== O-Phosphoserine ==

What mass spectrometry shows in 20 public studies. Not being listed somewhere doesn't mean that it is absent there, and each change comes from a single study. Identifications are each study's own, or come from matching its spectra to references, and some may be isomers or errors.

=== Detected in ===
cecal contents (Mus musculus) | 2 studies
whole animal (Caenorhabditis elegans) | 1 study
embryo (Danio rerio) | 1 study
fibroblasts (Homo sapiens) | 1 study
CAL-120 cells (Homo sapiens) | 1 study
HCC1806 cells (Homo sapiens) | 1 study
Hs 578T cells (Homo sapiens) | 1 study
MCF7 cells (Homo sapiens) | 1 study
MDA-MB-231 cells (Homo sapiens) | 1 study
SUM159PT cells (Homo sapiens) | 1 study
BT-474 cells (Homo sapiens) | 1 study
IMR-90 cells (Homo sapiens) | 1 study
brain (Mesocricetus auratus) | 1 study
cecal contents (Mesocricetus auratus) | 1 study
feces (Mus musculus with Bacteroides acidifaciens) | 1 study
feces (Mus musculus with Clostridia) | 1 study
feces (Mus musculus) | 1 study
lung (Mus musculus) | 1 study
liver (Mus musculus) | 1 study
spleen (Mus musculus) | 1 study
brain (Mus musculus) | 1 study
lung tumor-derived cell lines (Mus musculus) | 1 study
MPNST cell lines (Mus musculus) | 1 study
3T3-L1 cells (Mus musculus) | 1 study
liver (Rattus norvegicus) | 1 study
cerebral cortex (Rattus norvegicus) | 1 study
cecal contents (microbial community with Mus musculus) | 1 study
feces (microbial community with Mus musculus) | 1 study

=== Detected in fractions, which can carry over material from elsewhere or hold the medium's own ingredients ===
brain, tissue homogenate supernatant (Mus musculus with Staphylococcus aureus) | 1 study
galea, tissue homogenate supernatant (Mus musculus with Staphylococcus aureus) | 1 study
periprosthetic tissue, tissue homogenate supernatant (Mus musculus with Staphylococcus aureus) | 1 study

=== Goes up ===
Idh3b siRNA vs control siRNA, day 7 of differentiation [mouse 3T3-L1 cells]: 5.2× (n=3)
conventional microbiota vs germ-free [cecal contents of adult male Swiss Webster mice]: 9.1× (n=3)
simplified microbiota colonization vs germ-free [cecum content of 12-week-old mice]: 2.9× (n=8)
conventional microbiota vs germ-free [feces of adult male Swiss Webster mice]: 25× (n=3)
fasting for 4 hours vs fed ad libitum [whole Caenorhabditis elegans worms]: 2.5× (n=3)

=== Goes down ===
MDI differentiation day 2 vs undifferentiated [mouse 3T3-L1 cells]: 3.9× (n=3)
MDI differentiation day 4 vs undifferentiated [mouse 3T3-L1 cells]: quantified only in Day 0 (n=3)
MDI differentiation day 8 vs undifferentiated [mouse 3T3-L1 cells]: quantified only in Day 0 (n=3)
day 7 of differentiation vs day 0, control siRNA [mouse 3T3-L1 cells]: 4.9× (n=3)
dimethyl-α-KG vs none, Idh3b siRNA, day 7 of differentiation [mouse 3T3-L1 cells]: 2× (n=3)
1 uM Fasnall vs untreated [human BT-474 breast cancer cells (intracellular metabolites)]: 2.8× (n=3)
5 uM Fasnall vs untreated [human BT-474 breast cancer cells (intracellular metabolites)]: 6.5× (n=3)
40 uM Fasnall vs untreated [human BT-474 breast cancer cells (intracellular metabolites)]: 11× (n=3)
5 mM dimethylmalonate vs untreated [human BT-474 breast cancer cells (intracellular metabolites)]: 1.7× (n=3)
post-stroke depression model vs sham operation [brain cortex of rats]: 2.2× (n=6)
5 nM rotenone vs vehicle (DMSO) [whole zebrafish embryos at 48 h post-fertilization]: 2.9× (n=3)
40 uM Fasnall vs vehicle (DMSO) [whole zebrafish embryos at 48 h post-fertilization]: 2.1× (n=3)
ischemic acute kidney injury (4 h) vs sham surgery (4 h) [lung of adult male C57BL/6 mice]: 1.5× (n=10)
ischemic acute kidney injury (24 h) vs sham surgery (24 h) [lung of adult male C57BL/6 mice]: 1.9× (n=10)

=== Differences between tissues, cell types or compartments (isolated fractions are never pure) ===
galea vs brain, day 3 post-infection [Mus musculus tissue homogenate supernatant]: 2.9× higher (n=5)